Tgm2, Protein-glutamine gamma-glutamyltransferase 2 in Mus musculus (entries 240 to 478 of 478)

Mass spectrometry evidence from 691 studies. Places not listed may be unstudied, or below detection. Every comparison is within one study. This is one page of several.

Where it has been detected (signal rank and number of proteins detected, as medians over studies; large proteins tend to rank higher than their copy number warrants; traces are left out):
- bone marrow neutrophils [rank 2500 of 4100 (2 studies, 2100 to 2900)]
- cortical neurons (Mus musculus with West Nile virus) [rank 2700 of 4800 (1 study)]
- pancreatic islets [rank 3100 of 5900 (5 studies, 500 to 5300)]
- preMegE bone marrow progenitors [rank 2600 of 4200 (1 study)]
- embryo [rank 3100 of 5700 (1 study)]
- retina [rank 3500 of 7300 (3 studies, 2200 to 3500)]
- MutuDC cells [rank 3300 of 6400 (1 study)]
- C2C12 cells [rank 3300 of 6100 (2 studies, 1700 to 4900)]
- nucleus accumbens [rank 3100 of 5400 (1 study)]
- somites [rank 3700 of 7500 (1 study)]
- B16-F10 cells [rank 3900 of 7400 (1 study)]
- anterior presomitic mesoderm [rank 3900 of 7500 (1 study)]
- posterior presomitic mesoderm [rank 4000 of 7400 (1 study)]
- cortex [rank 3800 of 6700 (1 study)]
- cerebellum [rank 3700 of 6200 (4 studies, 2000 to 4000)]
- round spermatids [rank 3400 of 5200 (1 study)]
- hematopoietic progenitor cells [rank 3900 of 6600 (1 study)]
- leukemia stem cells [rank 3800 of 6100 (2 studies, 2100 to 5500)]
- pluripotent stem cells [rank 4300 of 7000 (1 study)]
- mini-oocytes [rank 4100 of 6000 (1 study)]
- blood progenitor cells [rank 5000 of 8300 (1 study)]

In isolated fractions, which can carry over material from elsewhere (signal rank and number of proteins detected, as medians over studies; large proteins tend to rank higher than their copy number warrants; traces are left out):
- liver, extracellular matrix [rank 5 of 2800 (1 study)]
- pancreatic ductal adenocarcinoma cells, integrin adhesion complexes [rank 22 of 420 (1 study)]
- brain microvessels, microvascular fragments [rank 100 of 9100 (1 study)]
- urinary bladder, integral membranes [rank 47 of 1800 (1 study)]
- lung, nuclear extract [rank 96 of 7400 (1 study)]
- prostate dorsolateral lobe, extracellular matrix [rank 54 of 1200 (1 study)]
- heart, decellularized extracellular matrix [rank 89 of 2600 (1 study)]
- pancreas, extracellular matrix [rank 27 of 200 (1 study)]
- heart left ventricle, soluble fraction [rank 120 of 3800 (1 study)]
- lung, integral membranes [rank 94 of 2200 (1 study)]
- lung, insoluble fraction [rank 90 of 2000 (1 study)]
- gonadal white adipocytes, culture medium [rank 170 of 6900 (1 study)]
- AML12 cells, extracellular vesicles [rank 35 of 240 (1 study)]
- bronchoalveolar lavage fluid, extracellular vesicles [rank 42 of 280 (2 studies, 26 to 57)]
- skeletal muscle, insoluble fraction [rank 110 of 1800 (1 study)]
- HEp3 xenograft tumor, extracellular matrix (Homo sapiens with Mus musculus) [rank 36 of 180 (1 study)]
- dermal microvascular endothelial cells, extracellular vesicles [rank 180 of 3300 (1 study)]
- liver, post-nuclear supernatant [rank 210 of 3800 (1 study)]
- hepatocytes, culture medium [rank 150 of 1400 (1 study)]
- intestine, integral membranes [rank 200 of 1900 (1 study)]
- pancreatic stellate cells, culture medium [rank 75 of 260 (1 study)]
- liver, cytoplasm [rank 390 of 6600 (1 study)]
- brown adipocytes, mitochondria [rank 290 of 3200 (1 study)]
- reprogrammed hepatocytes, culture medium [rank 220 of 1700 (1 study)]
- Renca cells, extracellular vesicles [rank 150 of 840 (1 study)]
- skeletal muscle, integral membranes [rank 210 of 1100 (1 study)]
- bone marrow-derived macrophages, culture medium [rank 220 of 1200 (1 study)]
- placenta, extracellular vesicles [rank 250 of 1200 (1 study)]
- primary hepatocytes, culture medium [rank 380 of 2900 (1 study)]
- brown adipose tissue, mitochondria [rank 470 of 4300 (1 study)]
- pancreas, soluble fraction [rank 470 of 4000 (1 study)]
- liver, nuclear extract [rank 620 of 6500 (1 study)]
- lung, extracellular vesicles [rank 400 of 2600 (1 study)]
- bone marrow-derived macrophages, extracellular vesicles [rank 240 of 830 (1 study)]
- testis, 80S ribosomes [rank 300 of 1300 (1 study)]
- RAW264.7 cells, phagosomes [rank 460 of 2800 (1 study)]
- kidney, nuclear extract [rank 770 of 7200 (1 study)]
- liver, extracellular vesicles [rank 350 of 1400 (1 study)]
- spleen, integral membranes [rank 500 of 2200 (1 study)]
- liver, membranes [rank 630 of 3500 (1 study)]
- spinal cord, insoluble fraction [rank 740 of 3800 (1 study)]
- heart, membranes [rank 880 of 4900 (1 study)]
- embryonic fibroblasts, cytoplasm [rank 570 of 2000 (1 study)]
- heart, mitochondria [rank 660 of 2500 (2 studies, 470 to 860)]
- liver, nucleus [rank 730 of 2800 (1 study)]
- primary myoblasts, cytoplasm [rank 950 of 3800 (1 study)]
- small intestinal epithelial cells, cytosol [rank 1100 of 4900 (1 study)]
- skeletal muscle, soluble fraction [rank 900 of 3100 (1 study)]
- brain endothelial cells, extracellular vesicles [rank 1200 of 4900 (1 study)]
- bone marrow neutrophils, neutrophil extracellular traps [rank 1200 of 4600 (1 study)]
- bone marrow, cytoplasm [rank 2100 of 7300 (1 study)]

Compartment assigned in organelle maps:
- cytoplasm [liver]

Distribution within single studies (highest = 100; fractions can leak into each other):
- liver 100, kidney 95, brain 33
- kidney 100, spleen 56, lung 44, thymus 1
- cultured microglia 100, microglia 53, BV-2 cells 1
- kidney 100, liver 84, brain 19
- lung 100, heart 88, gonadal adipose tissue 52, liver 42, down to brain 4
- sciatic nerve 100, dorsal root ganglion 30, paw skin 21, dorsal spinal cord 11
- fractions of 4T1 cells: large extracellular vesicles 100, 2800 g pellet 50, small extracellular vesicles 29, blebbisomes 17, down to motile vesicles 8

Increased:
- trametinib plus nintedanib (7 days) vs untreated, in secreted proteins in concentrated culture supernatant of mouse 9091 pancreatic cancer cells: 2.4x (n=3)
- Myc knockout vs control, in splenic follicular B cells from mice, sorted and activated in culture with anti-IgM and IL-4 for 24 h: 3.2x (n=3)
- LPS and IL-4 (24 h) vs naive, in CD19+ B cells sorted from lymph nodes of adult C57BL/6 mice: 1.9x (n=3)
- anti-IgM + anti-CD40 + IL-4 (40 h) vs naive, in B cells purified from lymph nodes of adult C57BL/6 mice: 2.2x (n=3)
- quizartinib (24 h) vs untreated, in mouse Ba/F3 cells expressing FLT3-ITD with the insertion in the juxtamembrane domain: 1.6x (n=4)
- midostaurin (100 nM, 24 h) vs untreated, in subcellular fractions of mouse Ba/F3 cells expressing FLT3-ITD in the juxtamembrane domain: 2.3x (n=3)
- 5 days after Trypanosoma brucei brucei infection vs before infection, in haptoglobin-knockout mice, in blood plasma of haptoglobin-knockout mice: 1.9x (n=4)
- Compound 27 Elovl1 inhibitor (5 days) vs vehicle, in cytoplasmic fraction of bone marrow cells from INR leukemic mice co-cultured with bone marrow endothelial cells: 3.4x (n=3)
- M1 polarisation vs M0, wild-type macrophages, in conditioned medium (secretome) of cultured wild-type mouse bone marrow-derived macrophages: 1.6x (n=4)
- LPS vs vehicle, in brains of adult mice: 1.6x (n=5)
- high-fat diet vs normal chow diet, in interscapular brown adipose tissue of mice: 1.4x (n=4)
- Icam1 knockout vs control sgRNA, 24 h CD3 stimulation, in CD8 T cells from OT-I/Cas9 mice, expanded in culture and re-stimulated with CD3 antibody: 1.6x (n=3)
- SGC-0946 vs DMSO, in mouse CD8 T cells activated and expanded in culture for 8 days: 11x (n=4)
- Ant2 knockout vs wild type, in CD8 T cells from spleen of mice: quantified only in Ant2 knockout (n=5)
- Citrobacter rodentium infection (14 days) vs uninfected, in epithelial Dhps-deleted mice, in isolated colonic epithelial cells of mice: 6.6x (n=3)
- epithelial Dhps deletion vs floxed control, both infected with Citrobacter rodentium, in isolated colonic epithelial cells of mice: 8.3x (n=3)
- wild-type C. rodentium-attached cells (6 dpi) vs uninfected, in EpCAM+ colonic epithelial cells sorted from distal colon of C57BL/6 mice: 6x (n=3)
- CRM12 C. rodentium-attached cells (6 dpi) vs uninfected, in EpCAM+ colonic epithelial cells sorted from distal colon of C57BL/6 mice: 2.2x (n=3)
- C. rodentium-attached vs non-attached cells, wild-type infection at 6 dpi, in EpCAM+ colonic epithelial cells sorted from distal colon of C57BL/6 mice: 1.7x (n=3)
- C. rodentium-attached vs non-attached cells, CRM12 infection at 6 dpi, in EpCAM+ colonic epithelial cells sorted from distal colon of C57BL/6 mice: 1.4x (n=3)
- lysolecithin lesion at 7 dpi vs no injection, in corpus callosum of mice: 2x (n=4)
- lysolecithin lesion at 14 dpi vs no injection, in corpus callosum of mice: 1.8x (n=5)
- treated vs untreated, in distal colon of mice: 2.2x (n=8)
- day 3 vs day 0 of reprogramming, wild-type, in mouse embryonic fibroblasts and early iPSC colonies during reprogramming with Yamanaka factors: 17x (n=3)
- day 3 vs day 0 of reprogramming, CYLD-deficient, in mouse embryonic fibroblasts and early iPSC colonies during reprogramming with Yamanaka factors: 24x (n=3)
- wild-type LSD1 rescue vs Lsd1 knockout, in mouse CCE embryonic stem cells: 1.6x (n=4)
- catalytic-mutant LSD1 (A540E/K662A) rescue vs Lsd1 knockout, in mouse CCE embryonic stem cells: 1.4x (n=4)
- Ctu1 knockout vs control, both with 50 nM rapamycin, in mouse EPP2 pancreatic cancer cells with doxycycline-induced Cas9: 1.8x (n=5)
- Elp3 knockout vs control, both with 50 nM rapamycin, in mouse EPP2 pancreatic cancer cells with doxycycline-induced Cas9: 2x (n=5)
- 50 nM rapamycin (40 h) vs DMSO in Ctu1 knockout cells, in mouse EPP2 pancreatic cancer cells with doxycycline-induced Cas9: 1.7x (n=5)
- 50 nM rapamycin (40 h) vs DMSO in Elp3 knockout cells, in mouse EPP2 pancreatic cancer cells with doxycycline-induced Cas9: 1.7x (n=5)
- Bud23 knockout (Mck-Cre) vs Cre-negative littermate control, in hearts of 26-day-old Bud23 fl/fl mice: 2.6x (n=3)
- heterozygous Chchd10 mutant knock-in vs wild type, in heart tissue of mice: 2.4x (n=4)
- Barth syndrome model vs wild type, both given solvent, in heart tissue of mice: 2.7x (n=3)
- AAV wild-type Rbm20 vs PBS, in wild-type mice, in hearts of mice: 2.1x (n=4)
- Rbm20-R636Q homozygous (DCM) vs wild type, both given PBS, in hearts of mice: 1.6x (n=4)
- Rbm20 P635L knock-in vs wild type, in NP-40 soluble fraction of left ventricles of 14-17 week old mice: 1.5x (n=6)
- Borcs7 knockout vs vector control, in Hoxb8-derived mouse macrophages: 2x (n=8)
- Schistosoma mansoni infection (7 weeks) vs uninfected, in paraffin-embedded ileum of female C57BL/6 mice: 2.7x (n=3)
- 7 weeks vs 5 weeks after Schistosoma mansoni infection, in paraffin-embedded ileum of female C57BL/6 mice: 2.3x (n=3)
- extracellular Kdo2-lipid A (1 ng/mL, 24 h) vs untreated, in immortalized bone-marrow-derived macrophages from mice: 2.2x (n=3)
- transfected Kdo2-lipid A (1 ng/mL, 24 h) vs untreated, in immortalized bone-marrow-derived macrophages from mice: 2x (n=3)
- Pam3CSK4 priming then transfected Kdo2-lipid A vs untreated, in immortalized bone-marrow-derived macrophages from mice: 2.1x (n=3)
- wild-type Citrobacter rodentium infection vs uninfected, in intestinal epithelial cells isolated from the colon of mice: 1.6x (n=2)
- unilateral ureteral obstruction vs sham operation, in kidney of adult mice: 1.8x (n=5)
- 4 weeks vs 1 week of age, in kidney of C57BL/6J mice: 2.6x (n=10)
- ethanol vs untreated, in Bbs4 knockout cells, in mouse kidney medullary (KM) cells: 3.2x (n=3)
- Apc/Smad4 intestinal cancer cachexia vs wild-type littermates, females, in liver of C57BL/6N-background mice: 2.7x (n=2)
- Apc/Smad4 intestinal cancer cachexia vs wild-type littermates, males, in liver of C57BL/6N-background mice: 2.6x (n=2)
- SEKI melanoma xenograft cachexia vs tumour-free controls, females, in liver of BALB/c nude mice: 2x (n=2)
- SEKI melanoma xenograft cachexia vs tumour-free controls, males, in liver of BALB/c nude mice: 2.1x (n=2)
- CCl4 vs olive oil control, in liver of male C57BL/6 mice: 1.7x (n=3)
- MYC-driven hepatocellular carcinoma (MYC on) vs normal liver (MYC off), in liver of LAP-tTA/tetO-MYC mice: 2.4x (n=9)
- NRF1 knockout vs control, in liver of adult C57BL/6 mice: 1.7x (n=12)
- hepatocyte Tsc1 knockout with RagA GTP vs wild type, in livers of adult female mice after 24 h fasting: 2x (n=4)
- advanced NASH (fibrotic) vs normal, in liver of mice: 2.2x (n=8)
- high-fat diet vs regular chow diet, 6 months, in liver of Ldlr-deficient mice: 2.3x (n=6)
- hepatocyte-specific Atg7 knockout vs control, in cytoplasmic fraction of livers from 3-month-old C57BL/6 mice: 3.2x
- C26 tumour-bearing cachexia vs PBS control, both vehicle-treated, in liver of adult male CD2F1 mice: 1.9x (n=4)
- partial hepatectomy vs control, in liver of mice: 2x (n=7)
- fast food-mimicking diet vs low-fat diet, both at 22 °C for 24 weeks, in liver of adult male mice: 1.8x (n=6)
- high-fat diet vs normal chow diet, in liver of mice: 1.6x (n=8)
- Neisseria OMVs (50 µg/mL, 24 h) vs PBS, in mouse macrophages in culture: 1.8x (n=3)
- IL-4 vs untreated, in cultured primary mouse mast cells: quantified only in IL-4 (n=4)
- IgE and IL-4 vs untreated, in cultured primary mouse mast cells: quantified only in IgE + IL-4 (n=4)
- IL-4 and IL-33 vs untreated, in cultured primary mouse mast cells: quantified only in IL-4 + IL-33 (n=4)
- day 21 vs day 7 of osteogenic differentiation, in matrix vesicles isolated from extracellular matrix of MC3T3-E1 mouse osteoblast cultures: 3.4x (n=3)
- tirapazamine-resistant subline (kept in 5 µM tirapazamine) vs parental line, in mouse MH22a hepatoma cells: 1.7x (n=3)
- monocytic MDSC vs TAM, in purified monocytic myeloid-derived suppressor cells differentiated ex vivo from bone marrow of C57BL/6 mice vs ex vivo differentiated bone marrow-derived myeloid cells of C57BL/6 mice cultured in B16F0-MCSF conditioned medium: 4.9x (n=3)
- RNF185 shRNA knockdown vs empty pLKO vector control, in mouse prostate cancer MPC3 cells: 3x (n=3)
- old vs young, in FACS-sorted muscle stem cells (satellite cells) from hindlimb muscle of mice: 2.3x (n=8)
- rd10 (vehicle-treated) vs normal C57BL/6J, in neural retina of mice at postnatal day 18: 2.1x (n=4)
- cycloheximide vs control, in mouse NIH/3T3 fibroblasts: 1.7x (n=4)
- beta-cell Vps41 knockout vs floxed control, in pancreatic islets of female mice: 2.4x (n=3)
- 24 h 2D culture of primary hepatocytes vs whole liver, in primary hepatocytes isolated from liver of adult male C57BL/6NTac mice and 2D-cultured vs liver of adult male C57BL/6NTac mice: 3.4x (n=8)
- AdipoR1 knockout vs wild type, in neural retina of mice: quantified only in AdipoR1 KO retina (n=6)
- rd10 retinal degeneration vs wild type, in retinas of young adult C57BL/6J mice raised in the dark until P28 then in cyclic light: quantified only in rd10 (n=6)
- round spermatids vs late diplotene spermatocytes, in sorted male germ cells from mouse testis: 3.1x (n=3)
- 14-week-old vs 4-week-old females, in sciatic nerve of C57BL/6J mice: 1.6x (n=3)
- spared nerve injury vs sham surgery, 7 days after, in sciatic nerve of 4-week-old female mice: 1.5x (n=6)
- spared nerve injury vs sham surgery, 7 days after, in sciatic nerve of 4-week-old male mice: 1.5x (n=6)
- homozygous R349P desmin knock-in vs wild type, type I fibers, in laser-microdissected type I fibers of soleus and tibialis anterior muscle from mice: 1.6x (n=3)
- hypoxia vs normoxia, wild type, in murine T cells: 7.9x (n=4)
- human aromatase overexpression (AROM+) vs wild type, in testis of 11-month-old male mice: 3.4x (n=3)
- NHWD870 (4 mg/kg, 3 weeks) vs untreated, in testis of six-week-old male C57 mice: 1.7x (n=3)

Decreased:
- angiotensin II infusion vs saline, in aorta segments of adult male Apoe-/- mice: 1.9x (n=48)
- angiotensin II infusion vs saline, in aorta segments of adult male Ldlr-/- mice: 1.6x (n=48)
- activated vs naive, in primary B cells from mouse lymph nodes: 3x (n=3)
- anti-CD40 (40 h) vs naive, in B cells purified from lymph nodes of adult C57BL/6 mice: 5.6x (n=3)
- anti-IgM (40 h) vs naive, in B cells purified from lymph nodes of adult C57BL/6 mice: quantified only in naive (n=3)
- anti-IgM + anti-CD40 (40 h) vs naive, in B cells purified from lymph nodes of adult C57BL/6 mice: quantified only in naive (n=3)
- LPS (48 h) vs unchallenged, wild type mice, in bronchoalveolar lavage fluid of mice: 2.9x
- LPS (48 h) vs unchallenged, mannose receptor knockout mice, in bronchoalveolar lavage fluid of mice: 3x
- CD3/CD28 activation for 24 h vs non-stimulated, empty vector, in primary CD4+ T cells from mice transduced with an empty vector: 2.2x (n=4)
- CD3/CD28 activation for 48 h vs non-stimulated, empty vector, in primary CD4+ T cells from mice transduced with an empty vector: 2.6x (n=4)
- CD3/CD28 stimulation for 48 h vs not stimulated, Foxk1 knockout, in CD8+ T cells from wild-type mice: 2.5x (n=4)
- CYLD-deficient vs wild-type, day 4 of reprogramming, in mouse embryonic fibroblasts and early iPSC colonies during reprogramming with Yamanaka factors: 2.3x (n=3)
- Lonp1 siRNA knockdown (48 h) vs non-targeting siRNA, in immortalized mouse embryonic fibroblasts: 3x (n=3)
- 24 h of epiblast-like cell induction vs untreated, in mouse embryonic stem cells (E14TG2a) differentiated towards epiblast-like cells: 2.8x (n=4)
- 48 h of epiblast-like cell induction vs untreated, in mouse embryonic stem cells (E14TG2a) differentiated towards epiblast-like cells: 3.2x (n=4)
- 72 h of epiblast-like cell induction vs untreated, in mouse embryonic stem cells (E14TG2a) differentiated towards epiblast-like cells: quantified only in 0 min (n=4)
- epiblast-like stem cells (72 h) vs 2iL ground state, in mouse E14Tg2a embryonic stem cells: quantified only in 2iL ground state (n=3)
- 2iL to serum/LIF for 3 days vs 2iL, in mouse E14Tg2a embryonic stem cells: quantified only in 2iL ground state (n=3)
- XO vs XX wild type, in female 1.8 XX mouse embryonic stem cells: 3.7x (n=6)
- Lsd1 knockout vs wild type, in mouse CCE embryonic stem cells: 1.8x (n=4)
- 48 h vs 0 h, in mouse embryonic stem cell-derived gastruloids: 18x (n=3)
- 72 h vs 0 h, in mouse embryonic stem cell-derived gastruloids: quantified only in 0 h (n=3)
- 96 h vs 0 h, in mouse embryonic stem cell-derived gastruloids: quantified only in 0 h (n=3)
- 120 h vs 0 h, in mouse embryonic stem cell-derived gastruloids: 12x (n=3)
- Kras G12D induction (doxycycline 24 h) vs uninduced, in RNA-crosslinked protein interface fraction (OOPS) of mouse iKras pancreatic ductal adenocarcinoma cells: 2x (n=6)
- Kras G12D induction (doxycycline 24 h) vs uninduced, in organic phase (non-RNA-bound) protein fraction (OOPS) of mouse iKras pancreatic ductal adenocarcinoma cells: 2x (n=8)
- LPS (6 h) vs untreated, in immortalized mouse macrophages (wild type): 2x (n=3)
- LPS (6 h) vs untreated, in MARCKS knockout cells, in immortalized mouse macrophages with CRISPR MARCKS knockout: 2x (n=3)
- LPS (24 h) vs untreated, in MARCKS knockout cells, in immortalized mouse macrophages with CRISPR MARCKS knockout: 1.5x (n=3)
- 32 °C vs 37 °C, both in 350 mOsm/l medium, in quiescent primary lung fibroblasts from mice, grown to confluence in culture: 1.4x (n=2)
- osmotic stress (sucrose 450 mosm/L, 24 h) vs control medium, both mock transfected, in mouse embryonic fibroblast (MEF) cells: 2.6x (n=5)
- osmotic stress (sucrose 450 mosm/L, 24 h) vs control medium, both Bpgm knockdown, in mouse embryonic fibroblast (MEF) cells: 3.4x (n=5)
- APP NL-G-F knock-in vs wild type, 6 months old, in CD11b-positive microglia isolated from cerebrum of mice: 1.7x (n=3)
- APP NL-G-F knock-in vs wild type, 12 months old, in CD11b-positive microglia isolated from cerebrum of mice: 3.6x (n=3)
- Tmed6 knockdown vs control, in mouse MIN6 pancreatic beta-cells: 2.3x (n=4)
- 4-hydroxytamoxifen-induced Wnk1 deletion vs ethanol, in Wnk1 fl/- MLL-AF9 mouse leukaemia cells grown in culture: 2.2x (n=4)
- postnatal day 5 vs day 2, in oocytes isolated from mouse ovaries: 11x (n=6)
- IL-4 (48 h) vs untreated, in mouse RAW264.7 macrophage cell line: 4.4x (n=3, technical repeats)
- Pkp2 conditional knockout vs control, in right ventricle of mice: 1.4x (n=5)
- zygotene vs leptotene spermatocytes, in sorted male germ cells from mouse testis: 1.6x (n=3)
- corneal abrasion (18 h) vs basal, in Pax6+/+ mice, in tears of adult female mice: 2x (n=5)
- Pax6+/- mutant vs Pax6+/+ control, basal tears, in tears of adult female mice: 3.6x (n=5)

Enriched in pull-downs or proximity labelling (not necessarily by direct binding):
- 10 µM sterculic acid vs vehicle, no LPS, in streptavidin pull-downs of biotin-tetrazine clicked proteins from mouse DC2.4 dendritic cells: 2.2x (n=3)
- 10 µM sterculic acid vs vehicle, both after 100 ng/mL LPS for 24 h, in streptavidin pull-downs of biotin-tetrazine clicked proteins from mouse DC2.4 dendritic cells: 2.7x (n=3)
- HDAC6 pull-down in wild-type vs HDAC6 knockout cells, both treated with cytochalasin D, in anti-HDAC6 pull-downs from mouse fibroblast cells: 3.1x (n=3)
- HDAC6 pull-down in wild-type vs HDAC6 knockout cells, both infected with influenza A virus, in anti-HDAC6 pull-downs from mouse fibroblast cells: 13x (n=3)
- Advillin-Cre TurboID vs Cre-negative control, both given biotin water, in streptavidin pull-downs from plantar paw skin of adult mice fed biotin water: 2x (n=9)
- B2 SINE 5' fragment RNA pull-down vs biotin-only pull-down, in sciatic nerve axoplasm of mice, pulled down with biotinylated RNA: 4.9x (n=3)
- B2 SINE 3' fragment RNA pull-down vs biotin-only pull-down, in sciatic nerve axoplasm of mice, pulled down with biotinylated RNA: 3.2x (n=3)

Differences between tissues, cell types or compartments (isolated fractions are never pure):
- MoVes vs small EVs, in extracellular vesicles from mouse 4T1 breast cancer cells: 3.5x lower (n=3)
- MoVes vs large EVs, in extracellular vesicles from mouse 4T1 breast cancer cells: 15x lower (n=3)
- brain capillary fraction vs whole brain lysate, in Mus musculus: 33x higher (n=4)
- isolated brain endothelial cells vs full brain tissue, in Mus musculus: 61x higher (n=4)
- GFP-positive interneurons vs GFP-negative cells, both from sham mice, in Mus musculus: quantified only in Sham GFP- (n=6)
- GFP-positive interneurons vs GFP-negative cells, both sham, in Mus musculus: 2.8x lower (n=6)
- distal vs proximal colon epithelium, in Mus musculus: 1.5x higher (n=4)
- dorsal spinal cord vs dorsal root ganglia, in Mus musculus: 2.6x lower (n=6)
- kidney vs brain, in Mus musculus: 2.8x higher (n=2)
- kidney vs brain, in Mus musculus: 5.3x higher (n=2)
- liver vs brain, in Mus musculus: 3x higher (n=2)
- liver vs brain, in Mus musculus: 4.5x higher (n=2)
- lung vs kidney, in Mus musculus: 2.5x lower (n=3)
- lung vs liver, in Mus musculus membranes: 3.1x higher (n=3)
- lung vs liver, ZT7, in Mus musculus nuclear extract: 6.9x higher (n=3)
- lung vs liver, ZT10, in Mus musculus nuclear extract: 3.9x higher (n=3)
- pDC vs cDC2, in Mus musculus: 6.1x lower (n=4)
- preCFU-E vs preMegE, both wild type, in Mus musculus: 1.6x lower (n=3)
- type IIb vs type I fibers, in myosin-heavy-chain-immunolabeled, laser-microdissected skeletal muscle fibers from soleus and tibialis anterior of wild-type mice: 1.6x lower (n=15)
- type IIx vs type I fibers, in myosin-heavy-chain-immunolabeled, laser-microdissected skeletal muscle fibers from soleus and tibialis anterior of wild-type mice: 1.6x lower (n=13)
- epithelial cell-enriched fraction vs whole jejunum tissue, in Mus musculus: 4.2x lower (n=9)
- TIS vs parental cell lysate, in Mus musculus T-cell blasts: 8.1x higher (n=3)
- TIS vs parental cell lysate, in Mus musculus T-cell blasts: 11x higher (n=3)
- thymus vs spleen, in Mus musculus: 47x lower (n=3)

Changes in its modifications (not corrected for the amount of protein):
- S449 phosphorylation (P21981): 32 °C vs 37 °C, both in 350 mOsm/l medium, in quiescent primary lung fibroblasts from mice, grown to confluence in culture: 1.5x lower (n=2)